Title: APC membrane recruitment protein 1 (Amer1) in Mus musculus [Q7TS75]

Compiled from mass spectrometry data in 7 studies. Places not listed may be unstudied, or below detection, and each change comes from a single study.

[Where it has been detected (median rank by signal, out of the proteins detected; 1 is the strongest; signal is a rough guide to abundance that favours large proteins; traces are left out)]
MEF cells; rank 2000 of 5100 (1 study)
cortical neurons; rank 4200 of 8600 (1 study)

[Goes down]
24 h 2D culture of primary hepatocytes vs whole liver [primary hepatocytes isolated from liver of adult male C57BL/6NTac mice and 2D-cultured vs liver of adult male C57BL/6NTac mice]: quantified only in Liver (n=8)

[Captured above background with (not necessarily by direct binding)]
PSD95 intrabody-TurboID vs control TurboID, AppNL-G-F mice, 6 months [biotinylated proteins captured from hippocampal CA1 pyramidal neurons of mice]: quantified only in APP 6m PSD95 (n=4)
PSD95-TurboID in stratum oriens vs control TurboID [biotinylated proteins captured from hippocampal CA1 of mice]: quantified only in Stratum oriens (n=4)

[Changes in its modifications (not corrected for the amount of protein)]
S239 phosphorylation (Q7TS75): dexamethasone vs untreated, both insulin-stimulated [mouse 3T3-L1 adipocytes differentiated in culture]: 1.8× lower (n=4)
S246 phosphorylation (UID81144): 1 Gy X-rays vs unirradiated, 5 min after irradiation [mouse IB10 embryonic stem cells]: 1.7× higher (n=6)
S753 phosphorylation (Q7TS75): MEK inhibitor vs DMSO [mouse Ba/F3 pro-B cells expressing JAK2 V617F]: quantified only in DMSO (n=4)